## TMED9 – GOLD domain-containing protein in Cavia porcellus

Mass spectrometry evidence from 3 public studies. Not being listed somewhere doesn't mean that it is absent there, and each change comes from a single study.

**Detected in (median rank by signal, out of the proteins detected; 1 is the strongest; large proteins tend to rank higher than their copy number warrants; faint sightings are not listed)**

- retina [no. 1500 of 6600 (1 study)]
- sclera [no. 1700 of 6100 (1 study)]
- cochlea [no. 840 of 1300 (1 study)]
- choroid [no. 1900 of 6700 (1 study)]

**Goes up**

- left ventricle free wall of guinea pig hearts | aortic constriction plus isoproterenol heart failure vs sham control | 1.3x (n=4)